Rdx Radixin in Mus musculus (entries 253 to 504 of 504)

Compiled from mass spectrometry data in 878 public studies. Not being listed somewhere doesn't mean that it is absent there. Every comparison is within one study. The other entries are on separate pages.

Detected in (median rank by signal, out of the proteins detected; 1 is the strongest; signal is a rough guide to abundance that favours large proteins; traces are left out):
  RIL-175 cells — no. 720 of 1900 (1 study)
  cerebellum — no. 1000 of 3600 (11 studies, middle half 920 to 1300)
  suprachiasmatic nucleus — no. 640 of 1500 (1 study)
  peritoneal macrophages — no. 1400 of 6800 (1 study)
  lymph node fibroblastic reticular cells — no. 870 of 2800 (1 study)
  primary myoblasts — no. 1200 of 5000 (2 studies, 1000 to 1400)
  forearm bone — no. 1300 of 6400 (1 study)
  frontal cortex — no. 1200 of 5400 (2 studies, 1200 to 1300)
  type II pneumocytes — no. 680 of 1600 (1 study)
  pelvis — no. 1300 of 6100 (1 study)
  cortical neurons — no. 1200 of 4900 (9 studies, middle half 900 to 2000)
  hippocampal neurons — no. 1500 of 7300 (2 studies, 1300 to 1600)
  gonadal white adipocytes — no. 1500 of 7600 (1 study)
  spinal cord — no. 990 of 3300 (5 studies, 300 to 1100)
  synovial fluid — no. 780 of 2000 (1 study)
  C2C12 myotubes — no. 1100 of 3700 (4 studies, 120 to 2200)
  skin — no. 910 of 2600 (4 studies, 200 to 1000)
  bone marrow-derived dendritic cells — no. 960 of 2900 (2 studies, 890 to 1000)
  spleen T cells — no. 1000 of 3300 (1 study)
  alveolar macrophages — no. 1100 of 4000 (1 study)
  saliva — no. 950 of 2700 (1 study)
  bone marrow-derived dendritic cells (Mus musculus with Murine coronavirus) — no. 920 of 2600 (1 study)
  superior mesenteric artery — no. 910 of 2400 (1 study)
  retina — no. 1200 of 4500 (12 studies, middle half 980 to 1400)
  cochlea — no. 660 of 1300 (1 study)
  cornea — no. 620 of 1100 (1 study)
  olfactory bulb — no. 1100 of 3600 (3 studies, 120 to 1200)
  cortical projection neurons — no. 700 of 1400 (1 study)
  hippocampus — no. 1200 of 4300 (41 studies, middle half 780 to 1500)
  forebrain excitatory neurons — no. 1300 of 4700 (1 study)
  round spermatids — no. 1500 of 6100 (2 studies, 1100 to 1900)
  C2C12 myoblasts — no. 800 of 1700 (1 study)
  heart infarct border zone — no. 1100 of 2900 (1 study)
  cerebral cortex — no. 1400 of 4800 (14 studies, middle half 1100 to 1500)
  marginal zone B cells — no. 1400 of 4900 (1 study)
  splenic marginal zone B cells — no. 1400 of 4900 (1 study)
  TtT/GF cells — no. 900 of 2000 (1 study)
  GT1-7 cells — no. 1200 of 3700 (1 study)
  gonadal white adipose tissue — no. 660 of 1000 (1 study)
  sperm — no. 1400 of 4200 (3 studies, 1200 to 1500)
  nucleus pulposus — no. 1400 of 4300 (1 study)
  cortex — no. 1600 of 5400 (2 studies, 980 to 2200)
  splenic CD4+ T cells — no. 890 of 1700 (1 study)
  Hepa 1-6 cells — no. 1700 of 6100 (2 studies, 1400 to 2100)
  calvaria — no. 1500 of 4600 (1 study)
  bone marrow-derived macrophages (Mus musculus with Mycobacterium avium) — no. 1100 of 2100 (1 study)
  colon — no. 1500 of 4400 (8 studies, middle half 310 to 1800)
  NCU10K cells — no. 1400 of 3600 (1 study)
  Hoxb8-derived neutrophils — no. 1500 of 3900 (1 study)
  peritoneal mast cells — no. 1600 of 4700 (1 study)
  activated CD4+ T cells — no. 1600 of 4600 (2 studies, 1300 to 1900)
  cerebrospinal fluid — no. 1000 of 1900 (2 studies)
  small intestine — no. 1800 of 6000 (2 studies, 1100 to 2500)
  activated T cells — no. 1100 of 2300 (1 study)
  hippocampal slice culture — no. 1000 of 1800 (1 study)
  pulmonary artery smooth muscle cells — no. 1200 of 2200 (1 study)
  ventral mesencephalon — no. 950 of 1500 (1 study)
  primary neurons — no. 2400 of 9200 (1 study)
  back skin dermis — no. 1100 of 1900 (1 study)
  medial forebrain bundle — no. 990 of 1500 (1 study)
  Purkinje cells — no. 1300 of 2600 (1 study)
  distal colon — no. 2000 of 6000 (1 study)
  prostate — no. 1500 of 3100 (2 studies, 1300 to 1600)
  dentate gyrus granule cell layer — no. 1600 of 3700 (1 study)
  intestine — no. 2400 of 7600 (3 studies, 720 to 2500)
  hippocampal CA pyramidal cell layer — no. 1700 of 3800 (1 study)
  EpH4 cells — no. 1200 of 1800 (1 study)
  ear dermis — no. 1300 of 2000 (1 study)
  splenic red pulp macrophages — no. 2300 of 6400 (1 study)
  ileum — no. 2300 of 6100 (1 study)
  cecal submucosal edema — no. 1300 of 2100 (1 study)
  liver-recruited macrophages — no. 2000 of 4600 (1 study)
  cecum — no. 2000 of 4200 (1 study)
  proximal colon — no. 2400 of 5900 (1 study)
  gastric epithelial cells — no. 2100 of 4400 (1 study)
  colon epithelial cells — no. 2900 of 6800 (3 studies, 740 to 4000)
  retinal progenitor cells — no. 2500 of 4700 (1 study)
  mixed forebrain culture — no. 2200 of 3300 (1 study)
  dentate gyrus — no. 2700 of 4700 (1 study)

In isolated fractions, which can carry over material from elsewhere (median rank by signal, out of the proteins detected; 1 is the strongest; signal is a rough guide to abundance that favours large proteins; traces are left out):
  bone marrow, cytoplasm — no. 24 of 7300 (1 study)
  bone marrow, membranes — no. 35 of 8500 (1 study)
  T-cell blasts, T-cell immunological synaptosomes — no. 42 of 3300 (1 study)
  liver, post-nuclear supernatant — no. 50 of 3800 (1 study)
  T-cell blasts, exosomes — no. 46 of 3100 (1 study)
  E0771 LM2 cells, plasma membrane — no. 49 of 3300 (1 study)
  cytotoxic T cells, extracellular vesicles — no. 31 of 1100 (2 studies, 23 to 39)
  kidney, integral membranes — no. 73 of 1700 (1 study)
  brain endothelial cells, extracellular vesicles — no. 120 of 4900 (1 study)
  4T1 cells, extracellular vesicles — no. 65 of 1100 (1 study)
  brain, myelin — no. 70 of 1000 (3 studies, 41 to 110)
  lung, extracellular vesicles — no. 110 of 2600 (1 study)
  cultured cancer cell lines, extracellular vesicles — no. 85 of 1400 (1 study)
  dermal microvascular endothelial cells, extracellular vesicles — no. 150 of 3300 (1 study)
  mouse embryonic fibroblasts, extracellular vesicles — no. 57 of 380 (1 study)
  brain microvessels, microvascular fragments — no. 280 of 9100 (1 study)
  placenta, extracellular vesicles — no. 130 of 1200 (1 study)
  brain and spinal cord, myelin — no. 240 of 4400 (1 study)
  67NR cells, extracellular vesicles — no. 86 of 510 (1 study)
  skeletal muscle, cytosol — no. 150 of 1500 (1 study)
  MH-S cells, extracellular vesicles — no. 260 of 4300 (1 study)
  lung, insoluble fraction — no. 180 of 2000 (1 study)
  liver, cytoplasm — no. 340 of 6600 (1 study)
  liver, nuclear extract — no. 350 of 6500 (1 study)
  4T1 cells, microvesicles — no. 93 of 460 (1 study)
  9091 pancreatic cancer cells, culture medium — no. 230 of 2700 (1 study)
  lung, nuclear extract — no. 390 of 7400 (1 study)
  embryonic fibroblasts, chromatin gradient fraction 4 — no. 200 of 1900 (1 study)
  gastrocnemius muscle, soluble fraction — no. 300 of 4300 (1 study)
  Renca cells, extracellular vesicles — no. 140 of 840 (1 study)
  MC3T3-E1 cells, matrix vesicles — no. 190 of 1600 (1 study)
  primary hepatocytes, culture medium — no. 260 of 2900 (1 study)
  cortical cultures, culture medium (Mus musculus with Human alphaherpesvirus 1) — no. 240 of 2600 (1 study)
  HCA1 hepatocellular carcinoma cells, extracellular vesicles — no. 120 of 560 (1 study)
  lung, soluble fraction — no. 240 of 1900 (1 study)
  SCLC cells, extracellular vesicles — no. 260 of 2300 (1 study)
  mesothelial cells, cytosol — no. 360 of 4200 (1 study)
  cortical cultures, culture medium — no. 280 of 2500 (1 study)
  brain endothelial cells, culture medium — no. 260 of 2000 (1 study)
  primary hepatocytes, insoluble fraction — no. 270 of 2200 (1 study)
  brown adipose tissue, mitochondria — no. 380 of 4300 (1 study)
  lung, integral membranes — no. 270 of 2200 (1 study)
  K7M2 cells, extracellular vesicles — no. 160 of 700 (1 study)
  brain, RNA-bound proteins (XRNAX) — no. 160 of 670 (1 study)
  hepatocytes, culture medium — no. 230 of 1400 (1 study)
  astrocytes, culture medium — no. 370 of 3400 (1 study)
  triceps brachii muscle, soluble fraction — no. 170 of 720 (1 study)
  bone marrow c-Kit+ cells, culture medium — no. 220 of 1000 (1 study)
  heart left ventricle, soluble fraction — no. 420 of 3800 (1 study)
  striatum, synaptosomes — no. 600 of 7800 (1 study)
  blood plasma, extracellular vesicles — no. 270 of 1500 (1 study)
  embryonic fibroblasts, chromatin gradient fraction 5 — no. 160 of 570 (1 study)
  pancreas, soluble fraction — no. 430 of 4000 (1 study)
  B16-F1R2 cells, extracellular vesicles — no. 270 of 1500 (1 study)
  kidney, nuclear extract — no. 590 of 7200 (1 study)
  pancreatic cancer cells, culture medium — no. 370 of 2800 (1 study)
  embryonic fibroblasts, chromatin gradient fraction 3 — no. 230 of 990 (1 study)
  heart, mitochondria — no. 370 of 2500 (2 studies, 330 to 400)
  skeletal muscle, soluble fraction — no. 440 of 3100 (1 study)
  brain, membranes — no. 510 of 3900 (3 studies, 340 to 730)
  hepatic stellate cells, cytosol — no. 450 of 3100 (1 study)
  MC38 cells, culture medium — no. 340 of 1800 (1 study)
  B16-F10 cells, extracellular vesicles — no. 330 of 1500 (1 study)
  cytotoxic T cells, culture medium — no. 280 of 1000 (1 study)
  spinal cord, insoluble fraction — no. 550 of 3800 (1 study)
  embryonic stem cells, nuclear extract — no. 560 of 3800 (1 study)
  bone marrow neutrophils, neutrophil extracellular traps (Mus musculus with SFTS virus) — no. 620 of 4200 (1 study)
  3T3-J2 fibroblasts, culture medium — no. 320 of 1100 (1 study)
  liver, membranes — no. 570 of 3500 (1 study)
  brain, synaptic vesicles — no. 550 of 3100 (1 study)
  C2C12 cells, cytoplasm — no. 820 of 6900 (1 study)
  embryonic fibroblasts, cytoplasm — no. 440 of 2000 (1 study)
  small intestinal epithelial cells, cytosol — no. 700 of 4900 (1 study)
  Neuro-2a cells, soluble fraction — no. 360 of 1300 (1 study)
  primary myoblasts, cytoplasm — no. 650 of 3800 (1 study)
  frontal cortex, synaptosomes — no. 580 of 3000 (1 study)
  embryonic fibroblasts, membranes — no. 650 of 3700 (1 study)
  testis, 80S ribosomes — no. 400 of 1300 (1 study)
  synaptosomes — no. 600 of 3000 (1 study)
  heart, membranes — no. 780 of 4900 (1 study)
  bone marrow neutrophils, neutrophil extracellular traps — no. 780 of 4600 (1 study)
  liver, mitochondria — no. 540 of 2200 (3 studies, 490 to 560)
  cancer-associated fibroblasts, culture medium — no. 740 of 3400 (1 study)
  bone marrow-derived dendritic cells, phagosomes — no. 620 of 2300 (1 study)
  hippocampus, synaptosomes — no. 1100 of 6600 (2 studies, 550 to 1600)
  retina photoreceptor segments, photoreceptor segments — no. 730 of 3000 (1 study)
  mesothelial cells, membranes — no. 1000 of 6000 (1 study)
  brain, synaptoneurosomes — no. 900 of 4300 (1 study)
  embryonic stem cells, cytosol — no. 820 of 3300 (1 study)
  embryonic stem cells, nucleus — no. 920 of 4200 (3 studies, 760 to 1300)
  gonadal white adipocytes, culture medium — no. 1200 of 6900 (1 study)
  cerebral cortex, synaptoneurosomes — no. 1400 of 8600 (1 study)
  retina outer nuclear layer, outer nuclear layer — no. 940 of 3200 (1 study)
  stem cells, chromatin — no. 1100 of 4300 (1 study)
  GT1-7 cells, light organelle pellet — no. 1000 of 3500 (1 study)
  C2C12 cells, nucleus — no. 1400 of 5800 (1 study)
  hippocampus, cytosol — no. 1600 of 7800 (1 study)
  cerebral cortex, synaptosomes — no. 1800 of 8100 (1 study)
  small intestinal epithelial cells, membranes — no. 1600 of 6400 (1 study)
  cerebral cortex, cytosol — no. 2000 of 8200 (1 study)

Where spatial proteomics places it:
  plasma membrane — E14TG2a cells

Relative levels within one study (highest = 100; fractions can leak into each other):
  glomerular endothelial cells 100, podocytes 26, mesangial cells 15
  liver 100, kidney 83, brain 31
  thymus 100, lung 53, kidney 50, spleen 35
  4-cell embryo 100, late 2-cell embryo 90, MII oocytes 88, late 1-cell embryo 80, down to blastocyst 35
  kidney 100, liver 89, brain 29
  kidney 100, liver 47, lung 45, skeletal muscle 45, down to small intestine 11
  sciatic nerve 100, dorsal spinal cord 49, paw skin 48, dorsal root ganglion 45
  fractions of 4T1 cells: motile vesicles 100, large extracellular vesicles 72, blebbisomes 53, small extracellular vesicles 42, down to 2800 g pellet 41

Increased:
  Fa2h knockout vs wild type, at 13 months of age — myelin purified from brains of mice — 1.5x (n=3)
  neonatal vs normal-hearing adult — cochleae of male BALB/c mice vs cochleae of adult male BALB/c mice — 1.7x (n=3)
  microgravity vs artificial 1 g, both during spaceflight — femoral diaphysis of C57BL/6J mice flown on the International Space Station — 4.3x (n=5)
  96 h vs 0 h — mouse embryonic stem cell-derived gastruloids — 1.5x (n=3)
  4 weeks vs 1 week of age — kidney of C57BL/6J mice — 1.7x (n=10)
  MYC-driven hepatocellular carcinoma (MYC on) vs normal liver (MYC off) — liver of LAP-tTA/tetO-MYC mice — 1.6x (n=9)
  Neisseria OMVs (50 µg/mL, 24 h) vs PBS — mouse macrophages in culture — 1.5x (n=3)
  postnatal day 5 vs day 2 — oocytes isolated from mouse ovaries — 2.7x (n=6)
  R6/2 vs non-carrier, both with astrocyte-targeted ZFP — striatum of mice — 1.9x (n=3)

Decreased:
  LPS and IL-4 (24 h) vs naive — CD19+ B cells sorted from lymph nodes of adult C57BL/6 mice — 1.6x (n=3)
  anti-CD40 + IL-4 (40 h) vs naive — B cells purified from lymph nodes of adult C57BL/6 mice — 2.5x (n=3)
  anti-IgM (40 h) vs naive — B cells purified from lymph nodes of adult C57BL/6 mice — 1.9x (n=3)
  anti-IgM + anti-CD40 (40 h) vs naive — B cells purified from lymph nodes of adult C57BL/6 mice — 2.4x (n=3)
  anti-IgM + anti-CD40 + IL-4 (40 h) vs naive — B cells purified from lymph nodes of adult C57BL/6 mice — 3x (n=3)
  anti-IgM + IL-4 (40 h) vs naive — B cells purified from lymph nodes of adult C57BL/6 mice — 2.9x (n=3)
  blastocyst vs full-grown oocyte — blastocysts from C57BL/6J female x PWK/PhJ male mice, cultured in vitro from 8-cell embryos vs full-grown oocytes of C57BL/6J female mice — 5.2x (n=2)
  M1 polarisation vs M0, wild-type macrophages — conditioned medium (secretome) of cultured wild-type mouse bone marrow-derived macrophages — 1.7x (n=4)
  wild-type C. rodentium-attached cells (6 dpi) vs uninfected — EpCAM+ colonic epithelial cells sorted from distal colon of C57BL/6 mice — 2.7x (n=3)
  CRM12 C. rodentium-attached cells (6 dpi) vs uninfected — EpCAM+ colonic epithelial cells sorted from distal colon of C57BL/6 mice — 2.5x (n=3)
  C. rodentium-attached vs non-attached cells, CRM12 infection at 6 dpi — EpCAM+ colonic epithelial cells sorted from distal colon of C57BL/6 mice — 1.4x (n=3)
  CYLD-deficient vs wild-type, day 3 of reprogramming — mouse embryonic fibroblasts and early iPSC colonies during reprogramming with Yamanaka factors — 2.2x (n=3)
  CYLD-deficient vs wild-type, day 4 of reprogramming — mouse embryonic fibroblasts and early iPSC colonies during reprogramming with Yamanaka factors — 2.5x (n=3)
  Dmxl1 and Dmxl2 double knockout vs control sgRNA — conditioned Opti-MEM medium (secretome) of doxycycline-induced Cas9 mouse embryonic fibroblasts — 2.6x (n=5)
  COX10 knockout vs wild type — gastrocnemius muscle of adult male mice — 1.9x (n=3)
  high-fat diet-induced obesity vs chow-fed control — inguinal white adipose tissue of adult male C57BL/6J mice — 1.6x (n=5)
  wild-type Citrobacter rodentium infection vs uninfected — intestinal epithelial cells isolated from the colon of mice — 2.8x (n=2)
  unilateral ureteral obstruction vs sham operation — kidney of adult mice — 3.5x (n=5)
  DEN-induced tumor vs saline-treated liver — mitochondria isolated from liver of adult C3H/HeJ mice — 3.2x (n=8)
  DEN-induced tumor vs nontumor tissue of DEN-treated mice — mitochondria isolated from liver of adult C3H/HeJ mice — 2.6x (n=9)
  CCl4 vs olive oil control — liver of male C57BL/6 mice — 1.5x (n=3)
  IMT vs vehicle, both on a chow diet — ultrapure mitochondria isolated from liver of adult male C57BL/6N mice on a chow diet — 1.8x (n=3)
  hepatocyte Tsc1 knockout with RagA GTP vs wild type — livers of adult female mice after 24 h fasting — 1.3x (n=4)
  bleomycin vs saline, in Vcan heterozygous mice — lung tissue of mice — 1.7x (n=3)
  bleomycin (21 days) vs PBS, in wild type — lung of adult C57BL/6J mice — 1.3x (n=3)
  day 21 vs day 7 of osteogenic differentiation — matrix vesicles isolated from extracellular matrix of MC3T3-E1 mouse osteoblast cultures — 1.3x (n=3)
  DMXAA (4 h) vs DMSO — serum-free conditioned medium of mouse RAW264.7 macrophage cells — 1.7x (n=3)

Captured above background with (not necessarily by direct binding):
  anti-GR pull-down vs IgG pull-down, in wild-type cells — anti-GR ChIP pull-downs from mouse embryonic fibroblasts — quantified only in wild-type GR (n=3)
  FLAG-Eif4a2 isoform 1 pull-down vs empty FLAG vector — anti-FLAG pull-downs from Eif4a2-knockout mouse embryonic stem cells — 7.4x (n=3)
  wild-type MSN-3xFLAG pull-down vs empty vector — anti-FLAG pull-downs from mouse iMLL-ENL leukemia-initiating cells — 2.6x (n=5)
  B2 SINE 5' fragment RNA pull-down vs biotin-only pull-down — sciatic nerve axoplasm of mice, pulled down with biotinylated RNA — 3.8x (n=3)
  B2 SINE 3' fragment RNA pull-down vs biotin-only pull-down — sciatic nerve axoplasm of mice, pulled down with biotinylated RNA — 2.9x (n=3)

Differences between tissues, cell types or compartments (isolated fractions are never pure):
  MoVes vs small EVs — extracellular vesicles from mouse 4T1 breast cancer cells — 2.6x higher (n=3)
  isolated brain endothelial cells vs full brain tissue — Mus musculus — 4.6x higher (n=4)
  cerebellum vs hippocampus, males — Mus musculus synaptic membranes — 1.6x higher (n=4)
  cTECs vs mTECs — Mus musculus — 1.5x higher (n=3)
  RFP-positive vs reporter-negative cells — FACS-sorted cells from mouse embryonic stem cell-derived gastruloids — 1.9x higher (n=3)
  kidney vs brain — Mus musculus — 2.7x higher (n=2)
  kidney vs brain — Mus musculus — 3.4x higher (n=2)
  kidney vs liver, ZT4 — Mus musculus nuclear extract — 1.8x lower (n=3)
  kidney vs liver, ZT7 — Mus musculus nuclear extract — 1.7x lower (n=3)
  kidney vs liver, ZT10 — Mus musculus nuclear extract — 2.1x lower (n=3)
  lobule layer 8 vs lobule layer 1 — hepatocytes sorted by CD73 and E-cadherin from mouse liver — 1.6x lower (n=5)
  liver vs brain — Mus musculus — 3.3x higher (n=2)
  pericentric heterochromatin vs whole nuclei, liver — Mus musculus liver — quantified only in liver nuclei (n=3)
  liver vs brain — Mus musculus — 3x higher (n=2)
  mesangial cells vs endothelial cells — Mus musculus — 6.3x lower (n=5)
  nucleus vs cytosol — mouse neural stem cells — 1.6x lower (n=4)
  podocytes vs endothelial cells — Mus musculus — 3.2x lower (n=5)
  outer nuclear layer vs photoreceptor segments, in control mice — Mus musculus — 1.5x lower (n=6)
  TIS vs parental cell lysate — Mus musculus T-cell blasts — 49x higher (n=3)
  exosomes vs parental cell lysate — Mus musculus T-cell blasts — 70x higher (n=3)
  TIS vs parental cell lysate — Mus musculus T-cell blasts — 47x higher (n=3)
  exosomes vs parental cell lysate — Mus musculus T-cell blasts — 29x higher (n=3)
  thymus vs spleen — Mus musculus — 2.5x higher (n=3)